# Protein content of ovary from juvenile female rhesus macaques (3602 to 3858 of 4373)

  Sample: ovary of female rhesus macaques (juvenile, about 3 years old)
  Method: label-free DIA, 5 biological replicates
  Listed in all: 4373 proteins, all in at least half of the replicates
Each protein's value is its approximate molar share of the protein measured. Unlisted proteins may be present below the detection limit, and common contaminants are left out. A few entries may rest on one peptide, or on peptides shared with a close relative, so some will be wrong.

| rank | id | accession | protein name | amount (ppm) |
| --- | --- | --- | --- | --- |
| 3602 | UNK | F7GKT1 | RING finger protein unkempt homolog | 9.3 |
| 3603 | ANAPC1 | A0A1D5QRW3 | Anaphase-promoting complex subunit 1 | 9.3 |
| 3604 | PPP2R5E | F7GWP9 | Serine/threonine-protein phosphatase 2A 56 kDa regulatory subunit | 9.3 |
| 3605 | MAP7D1 | H9FWZ1 | MAP7 domain-containing protein 1 | 9.3 |
| 3606 | EGK_15245 | G7MQ38 | Nesprin-1 | 9.3 |
| 3607 | PHLDB1 | H9FRU0 | Pleckstrin homology-like domain family B member 1 | 9.3 |
| 3608 | SMAD4 | A0A1D5QTT6 | Mothers against decapentaplegic homolog | 9.3 |
| 3609 | F7EBS1 | F7EBS1 |  | 9.3 |
| 3610 | LRRC40 | F6T4T3 | Leucine-rich repeat-containing protein 40 | 9.3 |
| 3611 | ENOSF1 | A0A1D5QQZ3 | Enolase superfamily member 1 | 9.3 |
| 3612 | EGK_08879 | G7NJ95 | Platelet endothelial cell adhesion molecule | 9.2 |
| 3613 | EGK_01527 | G7ME90 | Ubiquitin-fold modifier-conjugating enzyme 1 | 9.2 |
| 3614 | EGK_00105 | G7MG83 | 45 kDa calcium-binding protein | 9.2 |
| 3615 | VAMP7 | F6UTB2 | Vesicle-associated membrane protein 7 | 9.2 |
| 3616 | F7CM14 | F7CM14 |  | 9.2 |
| 3617 | PRMT2 | F7ANL3 | Protein arginine N-methyltransferase 2 | 9.2 |
| 3618 | GTF3C5 | F6WYV5 | General transcription factor 3C polypeptide 5 | 9.2 |
| 3619 | A0A1D5Q209 | A0A1D5Q209 |  | 9.2 |
| 3620 | DENND10 | H9EVJ4 | DENN domain containing 10 | 9.2 |
| 3621 | XAB2 | H9FXD5 | Pre-mRNA-splicing factor SYF1 | 9.2 |
| 3622 | ND5 | A0A088CFX4 | NADH-ubiquinone oxidoreductase chain 5 | 9.2 |
| 3623 | GTPBP1 | A0A1D5REG1 | GTP-binding protein 1 | 9.2 |
| 3624 | HIKESHI | F7F804 | Protein Hikeshi | 9.2 |
| 3625 | UGGT2 | A0A1D5QZ45 | UDP-glucose ceramide glucosyltransferase-like 1 | 9.2 |
| 3626 | TAF15 | A0A1D5Q2Q3 | TATA-box binding protein associated factor 15 | 9.2 |
| 3627 | PKLR | F7FI39 | Pyruvate kinase | 9.1 |
| 3628 | A0A1D5QAG1 | A0A1D5QAG1 |  | 9.1 |
| 3629 | PALD1 | F7E3N5 | Paladin | 9.1 |
| 3630 | F7HQL2 | F7HQL2 |  | 9.1 |
| 3631 | CLIC2 | F6YUR9 | Chloride intracellular channel protein 2 | 9.1 |
| 3632 | ARAP1 | A0A1D5QD94 | Phosphodiesterase | 9.1 |
| 3633 | TDRD1 | F6YHU8 | Tudor domain-containing protein 1 | 9.1 |
| 3634 | EHBP1 | H9ERD0 | EH domain-binding protein 1 isoform 2 | 9.1 |
| 3635 | EGK_04242 | G7N5S1 | Serine/threonine-protein kinase TAO3 | 9.1 |
| 3636 | FOCAD | F7DMA4 | Focadhesin | 9.1 |
| 3637 | TUBGCP2 | F6VFC0 | Gamma-tubulin complex component | 9.1 |
| 3638 | FGD4 | A0A1D5R445 | FYVE, RhoGEF and PH domain containing 4 | 9.1 |
| 3639 | RIOX1 | F6YUZ8 | Bifunctional lysine-specific demethylase and histidyl-hydroxylase | 9.1 |
| 3640 | DOCK11 | F6WUE6 | Dedicator of cytokinesis 11 | 9.1 |
| 3641 | VPS51 | A0A1D5R4J3 | Vacuolar protein sorting-associated protein 51 homolog | 9 |
| 3642 | BOP1 | F7GBS7 | Ribosome biogenesis protein BOP1 | 9 |
| 3643 | CCNY | I0FLH7 | Cyclin Y | 9 |
| 3644 | DIDO1 | F6S3Q3 | Death-inducer obliterator 1 | 9 |
| 3645 | RP2 | G7NT32 | Protein XRP2 | 9 |
| 3646 | SCAF4 | A0A1D5Q668 | SR-related CTD associated factor 4 | 9 |
| 3647 | F7GLR3 | F7GLR3 |  | 9 |
| 3648 | DDX24 | F7BWF7 | ATP-dependent RNA helicase | 9 |
| 3649 | EPB41L1 | F6PK61 | Erythrocyte membrane protein band 4.1 like 1 | 9 |
| 3650 | NTMT1 | F7HMB4 | N-terminal Xaa-Pro-Lys N-methyltransferase 1 | 9 |
| 3651 | F7AS65 | F7AS65 |  | 9 |
| 3652 | NELFCD | A0A1D5RAZ2 | Negative elongation factor complex member C/D | 9 |
| 3653 | HS1BP3 | H9EXH5 | HCLS1-binding protein 3 | 9 |
| 3654 | CTSA | A0A1D5QXD6 | Carboxypeptidase | 9 |
| 3655 | F7DTM2 | F7DTM2 |  | 8.9 |
| 3656 | A0A1D5QNS7 | A0A1D5QNS7 |  | 8.9 |
| 3657 | SMCHD1 | H9FRZ8 | Structural maintenance of chromosomes flexible hinge domain-containing protein 1 | 8.9 |
| 3658 | ARMCX2 | F6V1Q3 | Armadillo repeat containing X-linked 2 | 8.9 |
| 3659 | ZC3H11A | F7D104 | Zinc finger CCCH domain-containing protein 11A | 8.9 |
| 3660 | A0A1D5QJJ3 | A0A1D5QJJ3 |  | 8.9 |
| 3661 | BAIAP2 | A0A1D5QED1 | BAR/IMD domain-containing adapter protein 2 | 8.9 |
| 3662 | TBL2 | A0A1D5QEB7 | Transducin beta like 2 | 8.9 |
| 3663 | ERBIN | A0A1D5QYP9 | Erbb2 interacting protein | 8.9 |
| 3664 | EGK_20077 | G7N159 | Caspase 7 | 8.9 |
| 3665 | CD34 | A0A1D5Q097 | CD34 molecule | 8.9 |
| 3666 | SCAF1 | F6RK87 | SR-related CTD associated factor 1 | 8.9 |
| 3667 | GALK2 | F7A7E8 | N-acetylgalactosamine kinase | 8.9 |
| 3668 | ELMO1 | F7DM33 | Engulfment and cell motility 1 | 8.9 |
| 3669 | EGK_14033 | G7MM40 | E3 ubiquitin-protein ligase Hakai | 8.8 |
| 3670 | STK38L | F7E684 | non-specific serine/threonine protein kinase | 8.8 |
| 3671 | F6V332 | F6V332 |  | 8.8 |
| 3672 | NUP85 | A0A1D5RC65 | Nuclear pore complex protein Nup85 | 8.8 |
| 3673 | EGK_01630 | G7MEI1 | Transport and Golgi organization protein 1 homolog | 8.8 |
| 3674 | BAZ1B | F7ETW7 | Tyrosine-protein kinase BAZ1B | 8.8 |
| 3675 | CD14 | B3Y6B8 | Monocyte differentiation antigen CD14 | 8.8 |
| 3676 | A0A1D5QJG0 | A0A1D5QJG0 |  | 8.8 |
| 3677 | F7ACM0 | F7ACM0 |  | 8.7 |
| 3678 | A0A1D5QUA2 | A0A1D5QUA2 |  | 8.7 |
| 3679 | EGK_20633 | A0A1D5QWF8 | Histone deacetylase | 8.7 |
| 3680 | GSK3B | F6VAP6 | Glycogen synthase kinase-3 beta | 8.7 |
| 3681 | LIN7A | F7HGT6 | Protein lin-7 homolog | 8.7 |
| 3682 | DCK | A0A1D5QWQ6 | Deoxycytidine kinase | 8.7 |
| 3683 | BCS1L | F7HF82 | Mitochondrial chaperone BCS1 | 8.7 |
| 3684 | RPS6KA4 | F6SDH6 | non-specific serine/threonine protein kinase | 8.7 |
| 3685 | ZFX | A0A1D5QAI2 | Zinc finger protein X-linked | 8.7 |
| 3686 | SNX4 | F6TZZ6 | Sorting nexin-4 | 8.7 |
| 3687 | PPP1R13L | F6YS07 | Protein phosphatase 1 regulatory subunit 13 like | 8.7 |
| 3688 | A0A1D5Q539 | A0A1D5Q539 |  | 8.7 |
| 3689 | A0A1D5QN08 | A0A1D5QN08 |  | 8.7 |
| 3690 | EGK_19264 | G7N036 | WASH complex subunit 5 | 8.6 |
| 3691 | SCD5 | F6TFW3 | Stearoyl-CoA desaturase 5 | 8.6 |
| 3692 | SRBD1 | F7E7F1 | S1 RNA-binding domain-containing protein 1 | 8.6 |
| 3693 | F6ZV06 | F6ZV06 |  | 8.6 |
| 3694 | ERCC2 | A0A1D5QFH3 | General transcription and DNA repair factor IIH helicase subunit XPD | 8.6 |
| 3695 | PKP4 | F6PTU9 | Plakophilin 4 | 8.6 |
| 3696 | MZT2B | F7FMB4 | Mitotic spindle organizing protein 2B | 8.6 |
| 3697 | SEC24A | F7C397 | SEC24 homolog A, COPII coat complex component | 8.6 |
| 3698 | S100A13 | G7MDR8 | Protein S100-A13 | 8.5 |
| 3699 | FBLN2 | F6UHI1 | Fibulin-2 | 8.5 |
| 3700 | AFAP1L2 | A0A1D5RGB8 | Actin filament-associated protein 1-like 2 | 8.5 |
| 3701 | EIF2AK2 | A0A1D5QPP2 | Interferon-induced, double-stranded RNA-activated protein kinase | 8.5 |
| 3702 | VPS26B | A0A1D5Q748 | VPS26, retromer complex component B | 8.5 |
| 3703 | DHX38 | F6Z0F9 | RNA helicase | 8.5 |
| 3704 | CUL7 | F7HH01 | Cullin 7 | 8.5 |
| 3705 | FERMT3 | F6T960 | FERM domain containing kindlin 3 | 8.5 |
| 3706 | OAS3 | A0A1D5Q3B6 | 2'-5'-oligoadenylate synthase 3 | 8.5 |
| 3707 | PRPF39 | A0A1D5R3Q6 | Pre-mRNA processing factor 39 | 8.5 |
| 3708 | PARP3 | F6ZFV9 | Poly [ADP-ribose] polymerase | 8.5 |
| 3709 | A0A1D5QCY8 | A0A1D5QCY8 |  | 8.5 |
| 3710 | RTN1 | I2CY00 | Reticulon | 8.4 |
| 3711 | ABCA8 | A0A1D5QKQ4 | ATP binding cassette subfamily A member 8 | 8.4 |
| 3712 | P4HA2 | H9ZEY7 | procollagen-proline 4-dioxygenase | 8.4 |
| 3713 | F6PTP5 | F6PTP5 |  | 8.4 |
| 3714 | CTSW | F7F868 | Cathepsin W | 8.4 |
| 3715 | A0A1D5RHL0 | A0A1D5RHL0 |  | 8.4 |
| 3716 | EGK_05987 | G7NC75 | U4/U6.U5 tri-snRNP-associated 110 kDa protein | 8.4 |
| 3717 | ZFAND1 | F7H7A9 | Zinc finger AN1-type containing 1 | 8.4 |
| 3718 | progesterone receptor/ PR | Q28854 | Progesterone receptor | 8.3 |
| 3719 | CDC40 | A0A1D5RD37 | Pre-mRNA-processing factor 17 | 8.3 |
| 3720 | THAP11 | F6ZKC9 | THAP domain-containing protein 11 | 8.3 |
| 3721 | RPIA | F7H8C8 | Ribose-5-phosphate isomerase | 8.3 |
| 3722 | EGK_17576 | G7MXS8 | Cytosolic iron-sulfur assembly component 2A | 8.3 |
| 3723 | TIMP2 | F7GDZ7 | Metalloproteinase inhibitor 2 | 8.3 |
| 3724 | MRPL1 | F6UB30 | Large ribosomal subunit protein uL1m | 8.3 |
| 3725 | ZNF514 | H9FYL6 | Small ribosomal subunit protein uS5m | 8.3 |
| 3726 | FHIT | F6TCB7 | Bis(5'-adenosyl)-triphosphatase | 8.3 |
| 3727 | F7BPT8 | F7BPT8 |  | 8.3 |
| 3728 | EMC1 | F7HK17 | ER membrane protein complex subunit 1 | 8.3 |
| 3729 | F6W2W2 | F6W2W2 |  | 8.3 |
| 3730 | AMT | A0A1D5QX71 | Aminomethyltransferase | 8.2 |
| 3731 | EXOSC10 | F6S2J3 | Exosome complex component 10 | 8.2 |
| 3732 | PSME3 | A0A1D5QZ01 | Proteasome activator complex subunit 3 | 8.2 |
| 3733 | SPRYD7 | H9ESI5 | SPRY domain-containing protein 7 | 8.2 |
| 3734 | ANTXR1 | F7A521 | Anthrax toxin receptor 1 | 8.2 |
| 3735 | TRMT1 | F6RHQ5 | tRNA (guanine(26)-N(2))-dimethyltransferase | 8.2 |
| 3736 | SEH1L | H9ESR2 | Nucleoporin SEH1 | 8.2 |
| 3737 | HIP1 | A0A1D5QH84 | Huntingtin-interacting protein 1 | 8.2 |
| 3738 | CNOT9 | G7N8X3 | CCR4-NOT transcription complex subunit 9 | 8.2 |
| 3739 | SERPINA6 | F7F6V9 | Corticosteroid-binding globulin | 8.2 |
| 3740 | HSD11B2 | F7H597 | 11-beta-hydroxysteroid dehydrogenase type 2 | 8.2 |
| 3741 | BTNL9 | H9H5E7 | RING-type E3 ubiquitin transferase | 8.2 |
| 3742 | INTS4 | F6R657 | Integrator complex subunit 4 | 8.2 |
| 3743 | CDK9 | H9FNK6 | Cyclin-dependent kinase 9 | 8.2 |
| 3744 | ARFGAP1 | A0A1D5Q4U4 | ADP-ribosylation factor GTPase-activating protein 1 | 8.2 |
| 3745 | A0A1D5RGX4 | A0A1D5RGX4 |  | 8.1 |
| 3746 | CPSF1 | H9FTK0 | Cleavage and polyadenylation specificity factor subunit 1 | 8.1 |
| 3747 | WDR33 | F6SBK9 | pre-mRNA 3' end processing protein WDR33 | 8.1 |
| 3748 | TMEM94 | F7H5Q4 | Transmembrane protein 94 | 8.1 |
| 3749 | KDM2A | A0A1D5Q2P8 | Lysine demethylase 2A | 8.1 |
| 3750 | CC2D1A | F7HU03 | Coiled-coil and C2 domain-containing protein 1A | 8.1 |
| 3751 | A0A1D5QKQ0 | A0A1D5QKQ0 |  | 8.1 |
| 3752 | EGK_07189 | G7NF70 | Protein transport protein sec16 | 8.1 |
| 3753 | NLRP1 | B0FPF1 | NLR family pyrin domain containing 1 | 8 |
| 3754 | EGK_08067 | G7NI45 | Kinesin-like protein KIF1C | 8 |
| 3755 | SELENOF | A0A1D5R8W7 | Selenoprotein F | 8 |
| 3756 | PTS | F7DZN4 | 6-pyruvoyl tetrahydrobiopterin synthase | 8 |
| 3757 | F7HP86 | F7HP86 | Zinc finger and BTB domain-containing protein 20 | 8 |
| 3758 | F7AHN7 | F7AHN7 |  | 8 |
| 3759 | WNK1 | A0A1D5Q508 | non-specific serine/threonine protein kinase | 8 |
| 3760 | MOCS3 | F7H4A1 | Adenylyltransferase and sulfurtransferase MOCS3 | 8 |
| 3761 | A9UKW2 | A9UKW2 | Broad substrate specificity ATP-binding cassette transporter ABCG2 | 8 |
| 3762 | PPP4R2 | H9EV25 | Serine/threonine-protein phosphatase 4 regulatory subunit 2 | 8 |
| 3763 | A0A1D5QQI5 | A0A1D5QQI5 |  | 7.9 |
| 3764 | A0A1D5R483 | A0A1D5R483 |  | 7.9 |
| 3765 | CD2AP | F7ELX5 | CD2 associated protein | 7.9 |
| 3766 | PPP1R14A | F6XFX8 | Protein phosphatase 1 regulatory subunit 14 | 7.9 |
| 3767 | SMARCD1 | F7HTY2 | SWI/SNF related, matrix associated, actin dependent regulator of chromatin, subfamily d, member 1 | 7.9 |
| 3768 | FAM120B | A0A1D5QFK4 | Constitutive coactivator of peroxisome proliferator-activated receptor gamma | 7.9 |
| 3769 | HMG20A | G7MYE9 | High mobility group protein 20A | 7.9 |
| 3770 | G7NG81 | G7NG81 |  | 7.9 |
| 3771 | A0A1D5Q5X1 | A0A1D5Q5X1 |  | 7.9 |
| 3772 | CHCHD7 | A0A1D5QID8 | Coiled-coil-helix-coiled-coil-helix domain-containing protein 7 | 7.9 |
| 3773 | MIDEAS | F7CEF7 | Mitotic deacetylase associated SANT domain protein | 7.9 |
| 3774 | TMED1 | F7GWE0 | Transmembrane p24 trafficking protein 1 | 7.9 |
| 3775 | DNAJB6 | A0A1D5Q434 | DnaJ heat shock protein family (Hsp40) member B6 | 7.8 |
| 3776 | A0A1D5R056 | A0A1D5R056 |  | 7.8 |
| 3777 | TXLNA | G7MI83 | Alpha-taxilin | 7.8 |
| 3778 | ACSS2 | F7EMD9 | Acetyl-coenzyme A synthetase, cytoplasmic | 7.8 |
| 3779 | EGK_06710 | G7NEE6 | PHD-type domain-containing protein | 7.8 |
| 3780 | RUSF1 | A0A1D5RI77 | RUS family member 1 | 7.8 |
| 3781 | CDKN2AIP | F6V1G3 | CDKN2A interacting protein | 7.8 |
| 3782 | ZNF384 | A0A1D5Q2A7 | Zinc finger protein 384 | 7.8 |
| 3783 | GANC | F7G954 | Glucosidase alpha, neutral C | 7.8 |
| 3784 | A0A1D5QLH9 | A0A1D5QLH9 |  | 7.8 |
| 3785 | A0A1D5QV17 | A0A1D5QV17 |  | 7.8 |
| 3786 | A0A0H4LFI5 | A0A0H4LFI5 | Immunglobulin light chain variable region | 7.7 |
| 3787 | NCAM1 | A0A1D5QJ32 | Neural cell adhesion molecule 1 | 7.7 |
| 3788 | A0A1D5QM15 | A0A1D5QM15 |  | 7.7 |
| 3789 | CPT2 | F6SJN6 | Carnitine O-palmitoyltransferase 2, mitochondrial | 7.7 |
| 3790 | MAP3K4 | F6PR13 | Mitogen-activated protein kinase kinase kinase 4 | 7.7 |
| 3791 | VPS37B | A0A1D5QWC6 | VPS37B subunit of ESCRT-I | 7.7 |
| 3792 | G7MPQ5 | G7MPQ5 |  | 7.7 |
| 3793 | ARSL | A0A1D5RB02 | Arylsulfatase L | 7.7 |
| 3794 | PEX14 | F7FS99 | Peroxisomal membrane protein PEX14 | 7.7 |
| 3795 | RAB2B | F6VE85 | small monomeric GTPase | 7.7 |
| 3796 | A0A1D5Q3F5 | A0A1D5Q3F5 |  | 7.7 |
| 3797 | EGK_18699 | G7N0I9 | Mitochondrial peptide methionine sulfoxide reductase | 7.7 |
| 3798 | A0A1D5QK09 | A0A1D5QK09 |  | 7.6 |
| 3799 | MRPL24 | F7HPI2 | Large ribosomal subunit protein uL24m | 7.6 |
| 3800 | A0A1D5Q052 | A0A1D5Q052 |  | 7.6 |
| 3801 | A0A1D5R561 | A0A1D5R561 |  | 7.6 |
| 3802 | COLEC12 | A0A1D5R904 | Collectin-12 | 7.6 |
| 3803 | TSPYL5 | H9G137 | Testis-specific Y-encoded-like protein 5 | 7.6 |
| 3804 | NF1 | A0A1D5QDG6 | Neurofibromin | 7.6 |
| 3805 | ARID1B | F7B475 | AT-rich interaction domain 1B | 7.6 |
| 3806 | EGK_09576 | G7NKG6 | GATA-binding factor 6 | 7.6 |
| 3807 | SLC41A3 | F7H8V4 | Solute carrier family 41 member | 7.6 |
| 3808 | A0A1D5QZB8 | A0A1D5QZB8 |  | 7.6 |
| 3809 | SLC39A14 | A0A1D5Q778 | Metal cation symporter ZIP14 | 7.6 |
| 3810 | EGK_05339 | G7NA34 | Polyribonucleotide nucleotidyltransferase 1, mitochondrial | 7.6 |
| 3811 | EGK_08151 | G7NIH5 | Uncharacterized protein | 7.5 |
| 3812 | POMGNT2 | G7MIX1 | Protein O-linked-mannose beta-1,4-N-acetylglucosaminyltransferase 2 | 7.5 |
| 3813 | EGK_15524 | G7MR81 | Thrombospondin-2 | 7.5 |
| 3814 | RAD54L2 | A0A1D5Q8I1 | Helicase ARIP4 | 7.5 |
| 3815 | ATG5 | F7CGZ3 | Autophagy protein 5 | 7.5 |
| 3816 | A0A1D5RHC8 | A0A1D5RHC8 |  | 7.5 |
| 3817 | SLC17A5 | G7MPQ9 | Sialin | 7.5 |
| 3818 | A0A1D5RKD6 | A0A1D5RKD6 |  | 7.5 |
| 3819 | STX16 | F6QT47 | Aminopeptidase like 1 | 7.5 |
| 3820 | SUMF2 | A0A1D5Q203 | Sulfatase modifying factor 2 | 7.5 |
| 3821 | I2CXM5 | I2CXM5 |  | 7.4 |
| 3822 | LGALSL | F6QMT0 | Galectin | 7.4 |
| 3823 | F7HRG6 | F7HRG6 |  | 7.4 |
| 3824 | ACOX2 | F7HJA0 | Acyl-coenzyme A oxidase | 7.4 |
| 3825 | CCDC134 | F7C028 | Coiled-coil domain containing 134 | 7.4 |
| 3826 | ANKDD1A | F7G8D5 | Ankyrin repeat and death domain containing 1A | 7.4 |
| 3827 | VPS13A | F7AQS2 | Vacuolar protein sorting 13 homolog A | 7.4 |
| 3828 | SERPINA7 | F7DIN9 | Alpha-1-antitrypsin | 7.4 |
| 3829 | EGK_14663 | G7MRE6 | E3 ubiquitin-protein ligase TRIM15 | 7.3 |
| 3830 | OSBPL8 | A0A1D5R0T7 | Oxysterol-binding protein | 7.3 |
| 3831 | NDUFAF7 | F7GTQ9 | Protein arginine methyltransferase NDUFAF7 | 7.3 |
| 3832 | WDR11 | F7ELQ5 | WD repeat-containing protein 11 | 7.3 |
| 3833 | CDH3 | F6RPA3 | Cadherin 3 | 7.3 |
| 3834 | NIBAN2 | F6RB06 | Protein Niban 2 | 7.3 |
| 3835 | OSBPL9 | F6QX47 | Oxysterol-binding protein | 7.3 |
| 3836 | F6PIR9 | F6PIR9 |  | 7.3 |
| 3837 | CD93 | F7C9U4 | Complement component C1q receptor | 7.3 |
| 3838 | TRIM24 | F6VVE4 | RING-type E3 ubiquitin transferase | 7.3 |
| 3839 | EGK_04022 | G7N7W0 | Selenocysteine-specific elongation factor | 7.3 |
| 3840 | STRN4 | H9FTJ7 | Striatin-4 | 7.3 |
| 3841 | A0A1D5RHG6 | A0A1D5RHG6 |  | 7.3 |
| 3842 | AP3M2 | G7MZ72 | AP-3 complex subunit mu-2 | 7.3 |
| 3843 | MIPEP | A0A1D5R1X3 | Mitochondrial intermediate peptidase | 7.3 |
| 3844 | ABCD3 | A0A1D5QNR9 | ATP-binding cassette sub-family D member 3 | 7.3 |
| 3845 | GLMN | F6ST95 | Glomulin, FKBP associated protein | 7.3 |
| 3846 | BABAM1 | F6SMG8 | BRISC and BRCA1-A complex member 1 | 7.3 |
| 3847 | DHCR24 | F7ECX2 | Delta(24)-sterol reductase | 7.3 |
| 3848 | MAPKAPK2 | A0A1D5QDZ0 | non-specific serine/threonine protein kinase | 7.3 |
| 3849 | CUL4A | H9G0T8 | Cullin-4A | 7.3 |
| 3850 | TEX10 | A0A1D5R8M0 | Testis-expressed protein 10 | 7.3 |
| 3851 | RAA1 | F7GKW9 | Angiogenin | 7.2 |
| 3852 | SLC33A1 | G7MJG2 | Acetyl-coenzyme A transporter 1 | 7.2 |
| 3853 | VRK1 | F7F549 | Serine/threonine-protein kinase VRK1 | 7.2 |
| 3854 | USP24 | F6TPR6 | Ubiquitin carboxyl-terminal hydrolase 24 | 7.2 |
| 3855 | A0A1D5QNT4 | A0A1D5QNT4 |  | 7.2 |
| 3856 | F6WWV1 | F6WWV1 |  | 7.2 |
| 3857 | DPP4 | A0A075TEP6 | Dipeptidyl peptidase 4 | 7.2 |
| 3858 | A0A1D5QZD8 | A0A1D5QZD8 |  | 7.2 |